Heat-killed pathobiont cocktail versus untreated: human preterm infant intestinal organoid monolayers at 24 h

Preterm infant-derived intestinal organoids were grown as epithelial monolayers in an anaerobic co-culture system that recreates the gut's oxygen gradient. A cocktail of nine pathobiont species from preterm infant stool was heat-killed and added apically for 24 h, then compared with untreated monolayers. Heat-killed bacteria carry microbial molecules but cannot grow or metabolise.

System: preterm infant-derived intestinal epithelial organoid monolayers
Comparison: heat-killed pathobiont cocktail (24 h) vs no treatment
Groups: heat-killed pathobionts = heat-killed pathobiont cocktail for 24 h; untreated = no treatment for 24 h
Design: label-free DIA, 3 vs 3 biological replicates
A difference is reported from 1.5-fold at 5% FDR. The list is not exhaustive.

Of 6321 proteins compared, 1 was higher and none lower in “heat-killed pathobionts” than in “untreated”.

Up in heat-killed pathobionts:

| gene | protein id | name | fold |
| --- | --- | --- | --- |
| CYP1A1 | P04798 | Cytochrome P450 1A1 | 9.7× |

Cytochrome P450 1A1 is the one protein that passes the thresholds as higher with the heat-killed cocktail, at 9.7-fold. It is a classic target of the aryl hydrocarbon receptor, which responds to microbial and dietary ligands such as tryptophan derivatives.